Title: Transmembrane protein 214 (Tmem214) in Mus musculus

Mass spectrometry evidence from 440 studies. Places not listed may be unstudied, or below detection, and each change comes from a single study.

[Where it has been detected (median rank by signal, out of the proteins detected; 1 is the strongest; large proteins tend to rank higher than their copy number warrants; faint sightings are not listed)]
RAW264.7 cells (Mus musculus with Streptococcus suis); rank 220 of 2800 (1 study)
nucleus pulposus; rank 300 of 4300 (1 study)
pancreas; rank 350 of 4800 (4 studies, 300 to 370)
colon epithelium (Mus musculus with Citrobacter rodentium); rank 410 of 6300 (1 study)
N9 microglia; rank 420 of 6300 (1 study)
submandibular gland; rank 420 of 3900 (1 study)
Paneth cells (Mus musculus with Salmonella enterica); rank 470 of 4600 (1 study)
mast cells; rank 610 of 6600 (1 study)
ML-1 cells; rank 650 of 7000 (1 study)
Paneth cells; rank 540 of 4600 (1 study)
NSC-34 cells; rank 670 of 6300 (1 study)
B16 cells; rank 640 of 5600 (1 study)
KP-1 cells; rank 570 of 3600 (1 study)
lacrimal gland; rank 360 of 1500 (1 study)
gastric epithelial cells; rank 670 of 4400 (1 study)
KPK cells; rank 760 of 3700 (1 study)
lung fibroblasts; rank 1100 of 7100 (1 study)
colon epithelial cells; rank 890 of 4700 (5 studies, 560 to 1500)
cancer-associated fibroblasts; rank 980 of 5500 (1 study)
intestinal epithelial cells; rank 1100 of 7300 (1 study)
immortalized macrophages; rank 940 of 4900 (1 study)
MIN6 cells; rank 1000 of 5600 (2 studies, 930 to 1100)
CGR8 cells; rank 1100 of 6000 (1 study)
MEF cells; rank 1000 of 5100 (1 study)
sublingual gland; rank 900 of 3900 (1 study)
intestinal crypts; rank 890 of 3800 (2 studies, 870 to 900)
lymph node T cells; rank 1200 of 7000 (1 study)
cortical astrocytes; rank 1200 of 6500 (1 study)
fibroblasts; rank 1200 of 6400 (2 studies, 850 to 1500)
B16-F10 cells; rank 1300 of 7400 (1 study)
hepatocytes; rank 1200 of 6600 (3 studies, 520 to 1500)
MutuDC cells; rank 1200 of 6400 (1 study)
intestinal crypt (Paneth cell-enriched); rank 490 of 1000 (1 study)
tenocytes; rank 1200 of 6200 (1 study)
spinal cord macrophages; rank 1400 of 8400 (1 study)
MH22a cells; rank 1300 of 6300 (1 study)
fetal liver HSPCs; rank 1000 of 3800 (1 study)
IMG microglial cells; rank 1500 of 7700 (2 studies, 1000 to 2000)
bone marrow inflammatory monocytes; rank 1400 of 6700 (1 study)
intestinal smooth muscle; rank 540 of 960 (1 study)
embryo; rank 1300 of 5700 (1 study)
pancreatic islets; rank 1400 of 5900 (5 studies, 1100 to 3000)
liver-recruited macrophages; rank 1300 of 4600 (1 study)
colon (Mus musculus with Citrobacter rodentium); rank 1300 of 4700 (1 study)
J774A.1 cells; rank 1500 of 5900 (1 study)
preosteoclasts; rank 1400 of 5600 (1 study)
peritoneal mast cells; rank 1400 of 4700 (1 study)
blood progenitor cells; rank 1900 of 8300 (1 study)
LM3 cells; rank 1600 of 5800 (1 study)
LLC cells; rank 1600 of 5500 (1 study)
ileum; rank 1700 of 6100 (1 study)
bone marrow-derived macrophages; rank 1700 of 6100 (9 studies, middle half 1400 to 2300)
peritoneal exudate cells; rank 1500 of 4700 (1 study)
liver; rank 1500 of 5000 (80 studies, middle half 1200 to 1800)
Neuro-2a cells; rank 1600 of 5200 (4 studies, 1300 to 1900)
E0771 cells; rank 1700 of 6000 (1 study)
embryonic fibroblasts; rank 1700 of 5500 (23 studies, middle half 1500 to 2100)
cytotoxic T cells; rank 1800 of 6600 (5 studies, 1700 to 2400)
proximal colon; rank 1700 of 5900 (1 study)
embryo head; rank 2000 of 7400 (1 study)
immortalized bone marrow-derived macrophages; rank 1800 of 5700 (2 studies, 1400 to 2100)
peritoneal macrophages; rank 1900 of 6800 (1 study)
leukemia stem cells; rank 1900 of 6100 (2 studies, 1700 to 2000)
Hoxb8-derived macrophages; rank 1700 of 5100 (2 studies, 1600 to 1900)
podocytes; rank 1800 of 5500 (2 studies, 1400 to 2200)
hepatoma cells; rank 2300 of 8600 (1 study)
head; rank 1900 of 5800 (1 study)
mini-oocytes; rank 1900 of 6000 (1 study)
pericytes; rank 1800 of 5000 (1 study)
macrophages; rank 1900 of 5500 (2 studies, 1700 to 2000)
anterior presomitic mesoderm; rank 2200 of 7500 (1 study)
RAW264.7 cells; rank 1900 of 5300 (3 studies, 1800 to 2100)
primary myoblasts; rank 1800 of 5000 (2 studies, 1100 to 2500)
Pfa1 embryonic fibroblasts; rank 1100 of 1900 (1 study)
T cells; rank 2100 of 6800 (2 studies, 1700 to 2500)
Ba/F3 cells; rank 1900 of 5300 (2 studies, 1600 to 2200)
CLU177 cells; rank 1700 of 4100 (1 study)
distal colon; rank 2000 of 6000 (1 study)
kidney tubules; rank 2100 of 6100 (2 studies, 2000 to 2100)
activated B cells; rank 2300 of 7800 (2 studies, 2300 to 2400)
small intestine epithelium; rank 1700 of 4200 (2 studies, 1400 to 2100)
intestinal organoids; rank 2000 of 5300 (2 studies, 1600 to 2300)
somites; rank 2300 of 7500 (1 study)
jejunum; rank 2200 of 6700 (2 studies, 2100 to 2400)
liver sinusoidal endothelial cells; rank 2200 of 6500 (1 study)
TtT/GF cells; rank 1200 of 2000 (1 study)
bone marrow monocytes; rank 1800 of 4100 (1 study)
Th2 cells; rank 2300 of 7200 (2 studies, 1900 to 2700)
skin fibroblasts; rank 2000 of 5400 (1 study)
bone marrow-derived dendritic cells (Mus musculus with Murine coronavirus); rank 1400 of 2600 (1 study)
posterior presomitic mesoderm; rank 2400 of 7400 (1 study)
forebrain excitatory neurons; rank 1900 of 4700 (1 study)
Th17 cells; rank 1900 of 4600 (2 studies, 1600 to 2100)
intestine; rank 2400 of 7600 (3 studies, 2000 to 4500)
CD4+ T cells; rank 2400 of 7200 (4 studies, 1600 to 3800)
lineage-negative bone marrow cells; rank 1800 of 4000 (1 study)
pancreatic cancer cells; rank 2400 of 7100 (1 study)
natural killer cells; rank 1900 of 4600 (2 studies, 1600 to 2200)
small intestine; rank 2200 of 6000 (2 studies, 1800 to 2500)
splenic red pulp macrophages; rank 2300 of 6400 (1 study)
forepaw; rank 1700 of 3500 (1 study)
alveolar macrophages; rank 1800 of 4000 (1 study)
BV-2 cells; rank 2200 of 6200 (3 studies, 790 to 2400)
osteoclasts; rank 1700 of 3400 (1 study)
BMA3.1A7 cells; rank 2200 of 5500 (1 study)
cultured microglia; rank 2500 of 7000 (1 study)
bone marrow-derived dendritic cells; rank 1500 of 2600 (1 study)
embryonic stem cells; rank 2100 of 5000 (24 studies, middle half 1800 to 2500)
C2C12 myotubes; rank 1800 of 3800 (3 studies, 1800 to 2500)
spermatogonia; rank 2300 of 5900 (2 studies, 1700 to 2900)
stomach; rank 2600 of 7700 (3 studies, 1000 to 2800)
gastruloids; rank 2100 of 5000 (1 study)
pancreatic cancer organoids; rank 2100 of 5100 (1 study)
colon; rank 2000 of 4400 (8 studies, middle half 1600 to 2200)
glomeruli; rank 3000 of 9700 (1 study)
bEnd.3 cells; rank 2200 of 5300 (2 studies, 1900 to 2500)
lung adenocarcinoma cells; rank 2300 of 5500 (1 study)
cardiac outflow tract; rank 2400 of 6200 (1 study)
spinal cord stem cell cultures; rank 2200 of 4900 (1 study)
calvarial osteoblasts; rank 2100 of 4800 (1 study)
NIH-3T3 cells; rank 2300 of 5300 (6 studies, 1500 to 3300)
Hepa 1-6 cells; rank 2400 of 6100 (2 studies, 2000 to 2800)
primary hepatocytes; rank 2200 of 4900 (2 studies, 1300 to 3100)
lung tumor; rank 2300 of 5500 (1 study)
hematopoietic progenitor cells; rank 2600 of 6600 (1 study)
liver endothelial cells; rank 2000 of 4100 (1 study)
brain endothelial cells; rank 2200 of 4900 (4 studies, 1900 to 3300)
skeletal muscle; rank 2600 of 6500 (3 studies, 2200 to 3600)
AML cells; rank 2400 of 5600 (1 study)
AML12 cells; rank 2400 of 5800 (2 studies, 2200 to 2700)
small cell lung cancer cells; rank 2500 of 5700 (1 study)
kidney; rank 2500 of 6000 (15 studies, middle half 2000 to 3100)
full-grown oocytes; rank 2100 of 4200 (1 study)
preCFU-E bone marrow progenitors; rank 2200 of 4400 (1 study)
microglia; rank 2500 of 6100 (8 studies, middle half 1600 to 2800)
CD8+ T cells; rank 2700 of 6700 (11 studies, middle half 2200 to 3200)
MPC3 cells; rank 1600 of 2500 (1 study)
spleen; rank 2900 of 7800 (8 studies, middle half 2600 to 3500)
Pfa1 cells; rank 2100 of 4100 (1 study)
C2C12 cells; rank 2800 of 7200 (1 study)
skin; rank 2400 of 5400 (2 studies, 1800 to 3100)
kidney glomerulus; rank 3100 of 8800 (1 study)
lymph node fibroblastic reticular cells; rank 1700 of 2800 (1 study)
cortex; rank 2700 of 6700 (1 study)
B cells; rank 2800 of 6800 (2 studies, 2400 to 3100)
spermatocytes; rank 2800 of 7000 (1 study)
hippocampal neurons; rank 2900 of 7300 (2 studies, 2800 to 3000)
ovary; rank 2800 of 6900 (2 studies, 2700 to 3000)
pluripotent stem cells; rank 2900 of 7000 (1 study)
glomerular endothelial cells; rank 2200 of 4000 (1 study)
mesangial cells; rank 2100 of 3500 (1 study)
Hoxb8 progenitor cells; rank 2400 of 4800 (1 study)
naive CD8+ T cells; rank 2400 of 4700 (2 studies, 2200 to 2700)
forebrain; rank 3100 of 7600 (1 study)
paw skin; rank 3000 of 6900 (2 studies, 2700 to 3300)
primary neurons; rank 3500 of 9200 (1 study)
spleen B cells; rank 2800 of 5900 (2 studies)
left ventricle; rank 2600 of 4900 (1 study)
bone marrow neutrophils; rank 2400 of 4200 (1 study)
hippocampus; rank 3200 of 7700 (3 studies, 3100 to 4800)
heart left ventricle; rank 2500 of 4600 (2 studies, 2300 to 2800)
inhibitory forebrain neurons; rank 2300 of 3800 (1 study)
muscle stem cells; rank 2900 of 5900 (2 studies, 2800 to 3000)
γδT17 cells; rank 2900 of 6100 (1 study)
pancreatic epithelial cells; rank 2800 of 5400 (1 study)
thoracic aorta; rank 3400 of 7900 (1 study)
kidney medullary cells; rank 2500 of 4200 (1 study)
lung; rank 3100 of 6500 (12 studies, middle half 2500 to 3500)
Hoxb8-derived neutrophils; rank 2400 of 3900 (1 study)
naive CD4+ T cells; rank 2600 of 4500 (1 study)
glomerulus; rank 2500 of 4200 (3 studies, 1500 to 2900)
alveolar type 2 cells; rank 2400 of 3700 (1 study)
Y1 cells; rank 2300 of 3400 (1 study)
spinal cord; rank 3300 of 6900 (1 study)
lung neutrophils; rank 2400 of 3800 (1 study)
frontal cortex; rank 2600 of 4200 (1 study)
large intestine; rank 3400 of 7300 (1 study)
preMegE bone marrow progenitors; rank 2600 of 4200 (1 study)
activated CD4+ T cells; rank 2700 of 4400 (1 study)
bone marrow; rank 2700 of 4400 (4 studies, 1700 to 4000)
mIMCD-3 cells; rank 2900 of 5100 (2 studies, 2300 to 3500)
neural stem cells; rank 3300 of 6500 (2 studies, 2700 to 3900)
spinal cord neural stem cells; rank 3000 of 5400 (1 study)
back skin; rank 2500 of 3600 (1 study)
bone marrow pro/pre-B cells; rank 2600 of 4200 (1 study)
cardiomyocytes; rank 3100 of 5800 (2 studies, 2900 to 3300)
cortical neurons; rank 3300 of 6500 (4 studies, 2700 to 3500)
right atrium; rank 3100 of 5500 (2 studies, 2600 to 3500)
round spermatids; rank 3500 of 7000 (1 study)
sciatic nerve; rank 3500 of 7100 (2 studies, 3000 to 4000)
blastocyst; rank 2700 of 4200 (1 study)
right ventricle; rank 3000 of 5100 (1 study)
dorsal root ganglion; rank 3700 of 7900 (3 studies, 1700 to 4000)
T-cell blasts; rank 2700 of 4100 (1 study)
GT1-7 cells; rank 2600 of 3700 (1 study)
gonadal white adipocytes; rank 3800 of 7600 (1 study)
heart; rank 3200 of 5500 (4 studies, 2300 to 3700)
brain; rank 3600 of 6900 (9 studies, middle half 3200 to 4600)
left atrium; rank 3200 of 5300 (2 studies, 2900 to 3400)
retinal progenitor cells; rank 3000 of 4700 (1 study)
thymus; rank 4000 of 7900 (2 studies, 3700 to 4200)
thalamus; rank 4400 of 8800 (1 study)
retina; rank 3600 of 5800 (3 studies, 2600 to 4200)
epididymal white adipose tissue; rank 3400 of 5300 (2 studies, 3100 to 3800)
striatum; rank 4300 of 8300 (2 studies, 3800 to 4900)
marginal zone B cells; rank 3300 of 4900 (1 study)
splenic marginal zone B cells; rank 3300 of 4900 (1 study)
testis; rank 4500 of 8400 (3 studies, 2800 to 5000)
neural retina; rank 3600 of 5300 (1 study)
cerebral cortex; rank 4100 of 7000 (5 studies, 3300 to 4700)
prefrontal cortex; rank 4300 of 6400 (1 study)
adipose tissue; rank 4400 of 6500 (1 study)
cerebellum; rank 4600 of 6900 (1 study)
forearm bone; rank 4500 of 6400 (1 study)
brown adipose tissue; rank 5300 of 7900 (1 study)
visceral adipose tissue; rank 5700 of 8700 (1 study)
subcutaneous adipose tissue; rank 5800 of 8700 (1 study)

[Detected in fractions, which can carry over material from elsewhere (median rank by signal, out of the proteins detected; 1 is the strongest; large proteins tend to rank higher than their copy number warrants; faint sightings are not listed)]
intestine, integral membranes; rank 240 of 1900 (1 study)
spleen, integral membranes; rank 320 of 2200 (1 study)
kidney, integral membranes; rank 320 of 1700 (1 study)
B16-F10 cells, protein aggregates; rank 360 of 1400 (1 study)
pluripotent stem cells, chromatin; rank 760 of 5600 (1 study)
brain, pericentric heterochromatin; rank 560 of 2800 (1 study)
liver, pericentric heterochromatin; rank 570 of 2100 (1 study)
liver, mitochondria; rank 630 of 2400 (2 studies, 540 to 720)
embryonic stem cells, nuclear extract; rank 810 of 3800 (1 study)
liver, nuclear extract; rank 1100 of 6500 (1 study)
bone marrow, membranes; rank 1400 of 8500 (1 study)
embryonic stem cells, nucleus; rank 1300 of 6700 (1 study)
liver, cytoplasm; rank 1400 of 6600 (1 study)
embryonic stem cells, chromatin; rank 2000 of 7900 (1 study)
C2C12 cells, nucleus; rank 1700 of 5800 (1 study)

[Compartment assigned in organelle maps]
endoplasmic reticulum and golgi apparatus; E14TG2a cells

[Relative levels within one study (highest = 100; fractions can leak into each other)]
podocytes 100, mesangial cells 45, glomerular endothelial cells 44
liver 100, kidney 50, brain 28
liver 100, kidney 58, brain 30
liver 100, small intestine 94, stomach 88, large intestine 71, down to brain 22
dorsal spinal cord 100, paw skin 66, dorsal root ganglion 38, sciatic nerve 13
fractions of neural stem cells: nucleus 100, whole 32, cytosol 6
fractions of 4T1 cells: 2800 g pellet 100, blebbisomes 52, large extracellular vesicles 32, motile vesicles 31, down to small extracellular vesicles 9

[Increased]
LPS + IL-4 stimulation vs naive [primary B cells from mouse lymph nodes, activated in culture]: 3.3× (n=3)
activated vs naive [primary B cells from mouse lymph nodes]: 2.3× (n=3)
LPS and IL-4 (24 h) vs naive [CD19+ B cells sorted from lymph nodes of adult C57BL/6 mice]: 2.7× (n=3)
anti-CD40 + IL-4 (40 h) vs naive [B cells purified from lymph nodes of adult C57BL/6 mice]: 2.8× (n=3)
anti-IgM (40 h) vs naive [B cells purified from lymph nodes of adult C57BL/6 mice]: 1.9× (n=3)
anti-IgM + anti-CD40 (40 h) vs naive [B cells purified from lymph nodes of adult C57BL/6 mice]: 1.9× (n=3)
anti-IgM + anti-CD40 + IL-4 (40 h) vs naive [B cells purified from lymph nodes of adult C57BL/6 mice]: 2.6× (n=3)
anti-IgM + IL-4 (40 h) vs naive [B cells purified from lymph nodes of adult C57BL/6 mice]: 2.7× (n=3)
Compound 27 Elovl1 inhibitor (7 days) vs vehicle [membrane fraction of bone marrow cells from INR leukemic mice co-cultured with bone marrow endothelial cells]: 1.7× (n=3)
Candida albicans infection (5 days) vs PBS injection [flow-sorted bone marrow neutrophils of adult mice]: 1.8× (n=3)
CD3/CD28 activation for 48 h vs non-stimulated, empty vector [primary CD4+ T cells from mice transduced with an empty vector]: 1.8× (n=4)
wild-type C. rodentium-attached cells (6 dpi) vs uninfected [EpCAM+ colonic epithelial cells sorted from distal colon of C57BL/6 mice]: 1.8× (n=3)
CRM12 C. rodentium-attached cells (6 dpi) vs uninfected [EpCAM+ colonic epithelial cells sorted from distal colon of C57BL/6 mice]: 1.9× (n=3)
72 h vs 0 h [mouse embryonic stem cell-derived gastruloids]: 1.5× (n=3)
wild-type Citrobacter rodentium infection vs uninfected [intestinal epithelial cells isolated from the colon of mice]: 1.6× (n=2)
DEN-induced tumor vs saline-treated liver [mitochondria isolated from liver of adult C3H/HeJ mice]: 2.2× (n=8)
DEN-induced tumor vs nontumor tissue of DEN-treated mice [mitochondria isolated from liver of adult C3H/HeJ mice]: 2× (n=9)
p62 S351A knock-in vs p62 wild type, both with hepatocyte Atg7 knockout [cytoplasmic fraction of livers from 3-month-old C57BL/6 mice]: 2×
p62 T352A knock-in vs p62 wild type, both with hepatocyte Atg7 knockout [cytoplasmic fraction of livers from 3-month-old C57BL/6 mice]: 2.4×
bleomycin vs saline, in Vcan heterozygous mice [lung tissue of mice]: 2.6× (n=3)
APP NL-G-F knock-in vs wild type, 12 months old [CD11b-positive microglia isolated from cerebrum of mice]: 1.7× (n=3)
4F mini-oocytes (day 21) vs in vivo fully grown oocytes [oocyte-like cells (mini-oocytes) induced in culture from mouse embryonic stem cells vs fully grown oocytes collected from ovaries of mice]: 1.5× (n=3)
24 h activation with anti-CD3/CD28 vs resting, young mice [naive CD4+ T cells purified from spleens of mice]: 1.6× (n=3)
postnatal day 5 vs day 2 [oocytes isolated from mouse ovaries]: 1.7× (n=6)
24 h 2D culture of primary hepatocytes vs whole liver [primary hepatocytes isolated from liver of adult male C57BL/6NTac mice and 2D-cultured vs liver of adult male C57BL/6NTac mice]: 2.6× (n=8)
ERK inhibitor (24 h) vs DMSO [primary myoblasts isolated from mouse gastrocnemius muscle and expanded in culture]: 1.6× (n=3)
Pkp2 conditional knockout vs control [right ventricle of mice]: 1.3× (n=5)

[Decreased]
rapamycin vs no rapamycin, both with anti-IgM + anti-CD40 + IL-4 [primary B cells from mouse lymph nodes, activated in culture]: 1.6× (n=3)
quizartinib (24 h) vs untreated [mouse Ba/F3 cells expressing FLT3-ITD with the insertion in the juxtamembrane domain]: 1.7× (n=4)
diet-induced obesity (high-fat diet) vs normal chow control [brown adipose tissue of adult male C57BL/6J mice]: 1.6× (n=6)
DSS colitis day 10 vs healthy [decellularized extracellular matrix of colon from mice]: 2.3× (n=5)
DSS colitis day 80 vs healthy [decellularized extracellular matrix of colon from mice]: 2.4× (n=5)
30% caloric restriction vs ad libitum feeding, both with vehicle [kidney of adult male C57Bl6 mice]: quantified only in ad libitum (n=5)
postnatal day 1 vs embryonic day 15.5, wild type [whole lenses of postnatal day 1 C57BL/6J mice vs whole lenses of embryonic day 15.5 C57BL/6J mice]: 1.5× (n=3)
liver-specific Lonp1 knockout vs wild type [liver of mice]: 1.7× (n=3)
hepatocyte-specific Atg7 knockout vs control [cytoplasmic fraction of livers from 3-month-old C57BL/6 mice]: 2.2×
postnatal day 10 vs day 5 [oocytes isolated from mouse ovaries]: 1.6× (n=6)
14-week-old vs 4-week-old females [sciatic nerve of C57BL/6J mice]: 2.5× (n=3)

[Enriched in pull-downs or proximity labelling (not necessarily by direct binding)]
microcystin-LR beads vs empty beads, double knockout cells [microcystin-LR bead pull-downs from mouse embryonic fibroblasts]: 2.6× (n=3)
EdU pulse-chase (2 h) vs DMSO control with 2 h chase [streptavidin pull-downs of EdU-labelled DNA-bound proteins from murine polyomavirus-infected C57 mouse embryonic fibroblasts]: 3.5× (n=5)
hydroxylamine-treated vs no-hydroxylamine control, LPS-stimulated cells [acyl-biotin exchange pull-downs from immortalized mouse bone marrow-derived macrophages]: 6× (n=3)
photocatalyst CAT-S labeling vs no-catalyst control [streptavidin pull-downs of mitochondrial proximity-labeled proteins from dissociated kidney cells of healthy C57BL/6 mice]: 2.1× (n=3)
Biotin-pd7SK pull-down vs scrambled Biotin-scr control [streptavidin pull-downs with biotinylated RNA oligonucleotides from lysate of mouse NSC-34 cells]: quantified only in 7SK pull-down (n=3)

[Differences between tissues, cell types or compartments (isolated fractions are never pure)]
MoVes vs small EVs [extracellular vesicles from mouse 4T1 breast cancer cells]: 3.7× higher (n=3)
brain capillary fraction vs whole brain lysate [Mus musculus]: 3.1× higher (n=4)
dorsal spinal cord vs dorsal root ganglia [Mus musculus]: 2.6× higher (n=6)
kidney vs brain [Mus musculus]: 1.8× higher (n=2)
kidney vs brain [Mus musculus]: 1.9× higher (n=2)
kidney vs liver, ZT4 [Mus musculus nuclear extract]: 2.6× lower (n=3)
kidney vs liver, ZT7 [Mus musculus nuclear extract]: 3.8× lower (n=3)
liver vs brain [Mus musculus]: 3.6× higher (n=2)
liver vs brain [Mus musculus]: 3.4× higher (n=2)
lung vs liver, ZT7 [Mus musculus nuclear extract]: 10× lower (n=3)
lung vs liver, ZT10 [Mus musculus nuclear extract]: 5.3× lower (n=3)
nucleus vs whole cell input [mouse neural stem cells]: 3× higher (n=4)
nucleus vs cytosol [mouse neural stem cells]: 16× higher (n=4)
podocytes vs endothelial cells [Mus musculus]: 2.3× higher (n=5)
right atrium vs right ventricle [heart tissue of mice]: 1.7× higher (n=3)

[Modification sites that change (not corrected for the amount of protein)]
S51 phosphorylation (Q8BM55): HBSS starvation (1 h) vs fed DMEM, in ULK1-re-expressing cells [ULK1/ULK2 double knockout mouse embryonic fibroblasts]: 2.3× lower (n=5)